# PSMC1, 26S protease regulatory subunit 4 in Sus scrofa [F2Z5J1]

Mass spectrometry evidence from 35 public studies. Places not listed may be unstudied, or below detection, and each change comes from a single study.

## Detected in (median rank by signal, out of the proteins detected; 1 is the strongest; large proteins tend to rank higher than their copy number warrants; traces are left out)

granulosa cells; no. 270 of 3700 (2 studies, 230 to 300)
pituitary gland; no. 380 of 6400 (1 study)
anterior pituitary cells; no. 440 of 6400 (1 study)
oocytes; no. 240 of 1700 (1 study)
endometrium; no. 500 of 5100 (1 study)
pancreatic ductal organoids; no. 680 of 8300 (1 study)
right ventricle; no. 580 of 5000 (1 study)
left ventricle; no. 580 of 5000 (1 study)
IPEC-J2 cells; no. 420 of 2000 (1 study)
left atrium; no. 670 of 5200 (1 study)
IPEC-J2 cells (Sus scrofa with Salmonella enterica); no. 460 of 2100 (1 study)
right atrium; no. 780 of 5200 (1 study)
pancreas; no. 960 of 6500 (2 studies, 840 to 1100)
lung; no. 640 of 2800 (2 studies, 200 to 1100)
duodenum; no. 720 of 3500 (1 study)
fermented sausage (Sus scrofa with Lactococcus lactis); no. 560 of 1900 (1 study)
caudate nucleus; no. 980 of 5100 (1 study)
distal colon; no. 790 of 3200 (1 study)
liver; no. 890 of 3700 (2 studies, 700 to 1100)
jejunum (Sus scrofa domesticus with Porcine epidemic diarrhea virus); no. 520 of 1300 (1 study)
kidney; no. 890 of 3300 (1 study)
heart; no. 590 of 1400 (1 study)
cerebral cortex; no. 1100 of 4600 (1 study)
jejunum; no. 950 of 3500 (1 study)
ileum; no. 930 of 3300 (1 study)
lung; no. 1100 of 4200 (2 studies)
heart left ventricle; no. 970 of 3500 (1 study)
lung upper lobe; no. 890 of 2900 (1 study)
lung lower lobe; no. 940 of 3200 (1 study)
proximal colon; no. 1100 of 3500 (1 study)
breast; no. 830 of 2200 (1 study)
small intestine submucosa; no. 650 of 1300 (1 study)
peripheral blood mononuclear cells; no. 990 of 2800 (1 study)
airway leukocytes; no. 960 of 2400 (1 study)
jejunum; no. 710 of 1300 (1 study)
sperm; no. 820 of 1800 (1 study)
stomach pylorus; no. 1100 of 3000 (1 study)
vocal fold; no. 800 of 1600 (1 study)
heart; no. 1000 of 2400 (1 study)
artery; no. 1000 of 2100 (1 study)
cecum; no. 1300 of 3500 (1 study)
sperm; no. 920 of 1700 (1 study)
skeletal muscle; no. 1200 of 3000 (1 study)
stomach fundus; no. 1100 of 2400 (1 study)
longissimus dorsi muscle; no. 1700 of 5100 (1 study)

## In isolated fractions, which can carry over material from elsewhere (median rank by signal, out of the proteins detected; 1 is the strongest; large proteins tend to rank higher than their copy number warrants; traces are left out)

kidney, cytosol; no. 410 of 1600 (1 study)
liver, microsomes; no. 420 of 1600 (1 study)
artery, decellularized extracellular matrix; no. 710 of 2400 (1 study)

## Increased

jejunum of 7-day-old piglets | PEDV infection vs uninfected control | 1.6-fold (n=7)